Enkurin (Enkur), Mus musculus [Q6SP97]

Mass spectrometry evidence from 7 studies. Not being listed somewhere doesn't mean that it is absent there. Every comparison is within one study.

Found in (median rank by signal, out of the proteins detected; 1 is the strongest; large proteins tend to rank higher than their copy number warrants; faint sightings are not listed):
- sperm	rank 1200 of 4600 (2 studies, 960 to 1500)
- testis	rank 3900 of 8400 (1 study)
- cytotoxic T cells	rank 3800 of 6800 (2 studies, 3600 to 4000)

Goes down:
- Tmem232 knockout vs wild type, in sperm from the cauda epididymis of 8-week-old male mice: 3-fold (n=3)
- Mov10l1 conditional knockout vs littermate control, in testes of adult mice: 5.6-fold (n=5)